# TSC22D4 – TSC22 domain family protein 4, Homo sapiens (entries 1 to 239 of 478)

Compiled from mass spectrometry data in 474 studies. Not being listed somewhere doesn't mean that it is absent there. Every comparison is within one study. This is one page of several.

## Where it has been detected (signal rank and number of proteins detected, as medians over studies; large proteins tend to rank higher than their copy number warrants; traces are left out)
* colon cancer cells; #920 of 6100 (1 study)
* CD8+ CAR-T cells; #1000 of 6400 (1 study)
* kidney cortex; #560 of 960 (1 study)
* mammary xenograft tumor (Homo sapiens with Mus musculus); #1700 of 8100 (1 study)
* red blood cells; #530 of 800 (2 studies, 470 to 580)
* SiHa cells (Homo sapiens with Human papillomavirus type 16); #1200 of 3900 (1 study)
* glioblastoma; #1600 of 6400 (3 studies, 1400 to 6000)
* spleen; #1100 of 3200 (1 study)
* bone marrow reticulocytes; #880 of 1700 (1 study)
* naive T cells; #1600 of 5400 (1 study)
* CD4+ T cells; #1500 of 5300 (2 studies, 1300 to 1800)
* motor cortex; #1200 of 3000 (1 study)
* GSC456 glioblastoma stem cells; #1900 of 7000 (1 study)
* reticulocytes; #760 of 1200 (1 study)
* LGG275 astrocytoma cells; #1600 of 5300 (1 study)
* blood platelets; #1300 of 3200 (3 studies, 1200 to 2300)
* MCF7 and T47D cells; #2000 of 7400 (1 study)
* melanoma tumor; #1200 of 2700 (1 study)
* BT40 cells; #1600 of 4600 (1 study)
* NALM-6 cells; #2100 of 8100 (1 study)
* KMS-34 cells; #1600 of 4700 (1 study)
* cartilage chondrocytes; #1300 of 3100 (1 study)
* iPSC-derived dopaminergic neurons; #2300 of 8800 (1 study)
* Kasumi-1 cells; #1600 of 4500 (3 studies, 1400 to 2900)
* monocytes; #1400 of 3400 (2 studies, 1000 to 1800)
* memory T cells; #1800 of 5500 (1 study)
* platelets; #1500 of 3500 (5 studies, 760 to 2000)
* MEL202 R625G-DEG cells; #2300 of 7900 (1 study)
* iPSC-derived microglia; #2100 of 6500 (1 study)
* CD4+CCR6+ T cells; #1800 of 5000 (1 study)
* CD3+ T cells; #1500 of 3100 (1 study)
* brain; #1900 of 5100 (3 studies, 1200 to 2700)
* RS4;11 cells; #2000 of 5800 (1 study)
* lentoid bodies; #2500 of 8700 (1 study)
* NB4 cells; #1900 of 4900 (2 studies, 1800 to 2000)
* breast tumor; #2100 of 5800 (2 studies, 2000 to 2200)
* articular chondrocytes; #2300 of 7200 (1 study)
* K029A cells; #2200 of 6300 (1 study)
* THP-1 macrophages; #2000 of 5500 (7 studies, 420 to 3300)
* tumor; #2200 of 6200 (1 study)
* MD55A3 cells; #2400 of 7700 (1 study)
* substantia nigra; #2000 of 5000 (2 studies)
* regulatory T cells; #1500 of 3100 (1 study)
* HL-60 cells; #2100 of 5500 (4 studies, 1600 to 3700)
* cultured adipocytes; #2200 of 6000 (1 study)
* nasal mucosa; #1800 of 4000 (1 study)
* conventional CD4+ T cells; #1500 of 3000 (1 study)
* frontal cortex; #1800 of 4200 (2 studies, 620 to 3000)
* blood neutrophils; #1800 of 3800 (7 studies, 420 to 2100)
* blood; #1700 of 3400 (1 study)
* UT-7 cells; #2200 of 5900 (1 study)
* NCI-H929 cells; #2700 of 8500 (1 study)
* neutrophils; #1600 of 3000 (4 studies, 840 to 1900)
* KBM-7 cells; #2500 of 7500 (1 study)
* lung endothelial cells; #2700 of 8500 (1 study)
* lymphoma cell lines; #2800 of 9100 (1 study)
* kidney endothelial cells; #2700 of 8500 (1 study)
* tonsil; #2100 of 5000 (1 study)
* iPSC-derived retinal pigment epithelium; #2600 of 7600 (1 study)
* sperm; #2100 of 5000 (3 studies, 1500 to 4900)
* glioblastoma tumor; #1700 of 3100 (1 study)
* RPE1 cells; #2200 of 5100 (2 studies, 1900 to 2400)
* coronary artery endothelial cells; #2100 of 4800 (2 studies, 1300 to 2900)
* EBC-1 cells; #2600 of 7100 (1 study)
* cardiac endothelial cells; #2800 of 8400 (1 study)
* liver endothelial cells; #2800 of 8400 (1 study)
* bone marrow plasma cells; #1600 of 2800 (1 study)
* peripheral blood mononuclear cells; #2400 of 6100 (4 studies, 1600 to 3300)
* adipose tissue mast cells; #1700 of 3000 (1 study)
* CD8+ T cells; #1700 of 2800 (2 studies, 1400 to 1900)
* 22Rv1 cells; #2500 of 6100 (2 studies, 1500 to 3500)
* aortic endothelial cells; #2900 of 8600 (1 study)
* U1 cells (Homo sapiens with Human immunodeficiency virus 1); #2500 of 6400 (1 study)
* mature monocyte-derived dendritic cells; #2000 of 3800 (1 study)
* monocyte-derived mature dendritic cells; #2000 of 3900 (1 study)
* OE33 cells; #2400 of 5500 (1 study)
* IMR-90 cells; #2800 of 7500 (1 study)
* mature monocyte-derived dendritic cells (Homo sapiens with human herpesvirus 1); #2000 of 3800 (1 study)
* T cells; #2100 of 4200 (2 studies, 1900 to 2200)
* colon organoids; #2800 of 7500 (1 study)
* ovarian tumor; #2900 of 8100 (2 studies, 2700 to 3100)
* leukemic stem/progenitor cells; #2900 of 7800 (1 study)
* CD8+ T cell clones; #1700 of 2800 (1 study)
* monocyte-derived mature dendritic cells (Homo sapiens with Human alphaherpesvirus 1); #2000 of 3900 (1 study)
* iPSC-derived macrophages; #2800 of 7200 (2 studies, 1800 to 3700)
* mature monocyte-derived dendritic cells (Homo sapiens with human herpesvirus 2); #2000 of 3800 (1 study)
* A-498 cells; #2800 of 7400 (1 study)
* PC-3 cells; #2800 of 7500 (4 studies, 2300 to 5400)
* induced regulatory T cells; #1900 of 3500 (1 study)
* high-grade glioma; #2200 of 4600 (1 study)
* MOLT-4 cells; #2600 of 6100 (1 study)
* aortic smooth muscle cells; #2400 of 5300 (1 study)
* microglia; #2900 of 7200 (1 study)
* MDA-MB-468 cells; #3200 of 8800 (2 studies, 2900 to 3400)
* VCaP cells; #2900 of 7100 (1 study)
* HEL cells; #2500 of 5500 (1 study)
* melanoma; #2900 of 7300 (3 studies, 1300 to 3900)
* skin fibroblasts; #2600 of 5700 (3 studies, 1100 to 3400)
* OCI-AML3 cells; #2500 of 5200 (2 studies, 2100 to 2900)
* K562 cells; #2800 of 6500 (18 studies, middle half 2100 to 3200)
* MCF-7 cells; #2900 of 6900 (15 studies, middle half 2300 to 3800)
* iPSC-derived midbrain progenitor cells; #2900 of 6700 (1 study)
* AMO-1 cells; #2600 of 5300 (1 study)
* brain endothelial cells; #3300 of 8500 (1 study)
* soleus muscle; #2700 of 5800 (1 study)
* monocyte-derived mature dendritic cells (Homo sapiens with Human alphaherpesvirus 2); #2200 of 3900 (1 study)
* SK-BR-3 cells; #2700 of 5700 (2 studies, 1500 to 3800)
* activated CD4+ T cells; #2100 of 3400 (1 study)
* perirhinal cortex; #2500 of 4900 (1 study)
* Ramos cells; #2700 of 5500 (4 studies, 2300 to 2900)
* RCC4 cells; #2900 of 6300 (1 study)
* dermal fibroblasts; #2700 of 5400 (4 studies, 620 to 3700)
* SK-N-BE(2) cells; #3200 of 7600 (1 study)
* colon goblet cells; #3000 of 6800 (1 study)
* MM.1S cells; #2800 of 5900 (7 studies, 2400 to 4500)
* WM239A cells; #3100 of 7200 (1 study)
* pancreatic cancer cell lines; #2200 of 3500 (1 study)
* pancreatic neuroendocrine neoplasm; #3100 of 7000 (1 study)
* hematopoietic stem cells; #2200 of 3500 (1 study)
* GAMG cells; #3100 of 7000 (2 studies, 2800 to 3400)
* cholangiocytes; #3200 of 7500 (1 study)
* white matter; #2200 of 3600 (3 studies, 1500 to 4500)
* gastric cancer cell lines; #3200 of 7500 (1 study)
* H1792 cells; #2000 of 2900 (1 study)
* iPSC-derived cardiomyocytes; #3000 of 6500 (3 studies, 2500 to 6100)
* PL-21 cells; #2800 of 5700 (1 study)
* kidney tubulointerstitium; #3100 of 6800 (1 study)
* Mono-Mac-6 cells; #2900 of 6000 (1 study)
* CD34+ hematopoietic stem/progenitor cells; #3200 of 7000 (1 study)
* blood outgrowth endothelial cells; #3400 of 8300 (1 study)
* brain microvascular endothelial cells; #2700 of 5100 (4 studies, 2500 to 4200)
* SUM159PT cells; #3100 of 6800 (2 studies, 3000 to 3200)
* OCI-AML5 cells; #2900 of 5900 (1 study)
* AML cells; #2900 of 6000 (3 studies, 2000 to 3300)
* mobilized peripheral blood CD34+ cells; #3500 of 8300 (1 study)
* LM2 cells; #3300 of 7400 (1 study)
* OKF6/TERT1 cells; #2500 of 4100 (1 study)
* ME-1 cells; #2900 of 5800 (1 study)
* H460 cells; #3100 of 6500 (1 study)
* LX-2 cells; #3300 of 7300 (2 studies, 2900 to 3600)
* HepG2 cells; #3400 of 7800 (3 studies, 2700 to 4900)
* entorhinal cortex; #2700 of 4800 (1 study)
* jejunal mucosa; #3100 of 6400 (1 study)
* jejunal enterocytes; #3000 of 6200 (1 study)
* dermal microvascular endothelial cells; #3200 of 6700 (2 studies, 3000 to 3300)
* cancer-associated fibroblasts; #3200 of 6700 (2 studies, 2800 to 3500)
* Jurkat cells; #3400 of 7600 (6 studies, 3100 to 4500)
* OPM-2 cells; #3500 of 8100 (1 study)
* HFFF-TERT fibroblasts (Homo sapiens with Human betaherpesvirus 5); #3300 of 7000 (2 studies)
* oral squamous cell carcinoma; #2700 of 4600 (1 study)
* JeKo-1 cells; #2900 of 5500 (1 study)
* MM6 cells; #3000 of 5900 (1 study)
* U937 cells; #3000 of 5800 (5 studies, 2300 to 3200)
* bronchial epithelial cells (Homo sapiens with Severe acute respiratory syndrome coronavirus 2); #2900 of 5400 (1 study)
* hippocampus; #2600 of 4200 (3 studies, 2400 to 2900)
* JJN-3 cells; #3700 of 8400 (1 study)
* RKO cells; #3300 of 6600 (4 studies, 70 to 4500)
* cardiac organoids; #2900 of 5200 (2 studies, 2700 to 3200)
* monocyte-derived macrophages; #3000 of 5700 (5 studies, 2100 to 3300)
* KG-1 cells; #3100 of 6000 (1 study)
* jejunal enteroids; #3300 of 6700 (1 study)
* HPAF-II cells; #2800 of 4900 (1 study)
* T-ALL cells; #3500 of 7500 (1 study)
* cancer cell lines; #3400 of 6900 (2 studies, 3100 to 3600)
* THP-1 cells; #3000 of 5600 (8 studies, middle half 2100 to 3700)
* MV4-11 cells; #3400 of 7000 (4 studies, 2900 to 4300)
* endothelial colony forming cells; #3700 of 8300 (1 study)
* temporal cortex; #3000 of 5300 (1 study)
* EOL-1 cells; #3100 of 5900 (1 study)
* HCCLM3 cells; #3100 of 5800 (1 study)
* SKM-1 cells; #3200 of 6000 (1 study)
* THP-1 macrophages (Homo sapiens with Vaccinia virus); #3500 of 7200 (1 study)
* MOLM-13 cells; #3200 of 5800 (3 studies, 2600 to 4600)
* transplanted colon organoids; #3400 of 6700 (1 study)
* OCI-AML2 cells; #3200 of 6100 (1 study)
* SK-MEL-2 cells; #3400 of 6600 (1 study)
* DKFZ-BT66 cells; #3100 of 5700 (1 study)
* BT-549 cells; #3500 of 7000 (3 studies, 3000 to 4300)
* dermal lymphatic endothelial cells; #2800 of 4600 (1 study)
* SD-1 cells; #3200 of 5700 (1 study)
* Panc-1 cells; #3400 of 6600 (5 studies, 2500 to 4000)
* colon; #3200 of 5800 (2 studies, 1600 to 4800)
* Panc 10.05 cells; #3100 of 5500 (1 study)
* kidney tubules; #3000 of 5000 (1 study)
* choroid plexus organoids; #3300 of 6300 (1 study)
* A375 cells; #3400 of 6500 (4 studies, 2400 to 4100)
* LP-1 cells; #3800 of 8100 (1 study)
* ML-2 cells; #3200 of 5800 (1 study)
* CA1 region of hippocampus; #3100 of 5300 (1 study)
* lung; #4000 of 8800 (3 studies, 2300 to 4100)
* skin organoid epidermis; #3600 of 7100 (1 study)
* dental pulp stem cells; #2800 of 4400 (1 study)
* U-87 MG cells; #3800 of 7900 (2 studies, 2900 to 4700)
* RPMI-8226 cells; #3400 of 6200 (2 studies, 2300 to 4400)
* HAP1 cells; #3800 of 7900 (2 studies, 3700 to 3900)
* BJ-5ta cells; #3400 of 6400 (1 study)
* SW480 cells; #4000 of 8800 (2 studies, 2700 to 5400)
* pancreatic islets; #3100 of 5200 (2 studies, 1900 to 4400)
* peripheral blood leukocytes; #2700 of 4100 (1 study)
* LS1034 cells; #3800 of 7900 (1 study)
* bronchial epithelial cells (Homo sapiens with Severe acute respiratory syndrome-related coronavirus); #3200 of 5400 (1 study)
* left ventricle; #3400 of 6200 (3 studies, 3000 to 4200)
* kidney tubular epithelial cells; #4200 of 9200 (1 study)
* retinal pigment epithelium; #3700 of 7100 (1 study)
* TEX cells; #3600 of 6800 (1 study)
* HUVEC; #3800 of 7500 (4 studies, 3100 to 4800)
* right atrium; #3200 of 5200 (2 studies, 2700 to 3700)
* iPSC-derived midbrain dopaminergic neurons; #3700 of 6800 (2 studies, 2700 to 4600)
* DKFZ-BT40 cells; #3400 of 5600 (1 study)
* AsPC-1 cells; #3700 of 6700 (1 study)
* MDA-MB-231 cells; #3600 of 6400 (9 studies, middle half 3400 to 3800)
* iPSC-derived myoblasts; #3400 of 5700 (1 study)
* colorectal adenoma; #3600 of 6300 (2 studies, 3100 to 4100)
* pancreas; #3600 of 6200 (3 studies, 2700 to 3700)
* granulosa cells; #3400 of 5700 (1 study)
* T47D cells; #3400 of 5800 (2 studies, 2900 to 4000)
* 1BR3-hTERT cells; #3900 of 7400 (1 study)
* PLB-985 cells; #3500 of 5900 (1 study)
* hTERT RPE-1 cells; #4000 of 7800 (2 studies)
* KG-1a cells; #3500 of 6000 (1 study)
* induced neurons; #4000 of 7800 (2 studies, 2500 to 5600)
* mesenchymal stem cells; #3800 of 6900 (2 studies, 3300 to 4300)
* pericytes (Homo sapiens with Human immunodeficiency virus 1 with Severe acute respiratory syndrome coronavirus 2); #3700 of 6500 (1 study)
* MIA PaCa-2 cells; #3600 of 6100 (3 studies, 3300 to 4600)
* heart left ventricle; #3800 of 6800 (2 studies, 3300 to 4200)
* HFFF-TERT fibroblasts (Homo sapiens with human cytomegalovirus); #3900 of 7300 (1 study)
* pericytes (Homo sapiens with Severe acute respiratory syndrome coronavirus 2); #3700 of 6500 (1 study)
* bronchial epithelial cells; #3400 of 5500 (1 study)
* HT-29 cells; #4400 of 9100 (3 studies, 4000 to 4500)
* NCI-H2030 cells; #3700 of 6200 (1 study)
* THP-1 cells (Homo sapiens with Semliki Forest virus); #3300 of 4900 (1 study)
* pancreatic tumor; #4300 of 8200 (2 studies, 3200 to 5300)
* HPAC cells; #3700 of 6100 (1 study)
* HaCaT cells; #4300 of 8400 (3 studies, 4000 to 6000)
* HFF-1 cells; #4000 of 7200 (2 studies, 3700 to 4300)
* LM3 cells; #3400 of 5300 (1 study)
* HaCaT cells (Homo sapiens with Human alphaherpesvirus 1); #3900 of 6600 (1 study)
* SW1990 cells; #4000 of 7000 (1 study)
* MFM223 and MDA-MB-231 cells; #4000 of 6900 (1 study)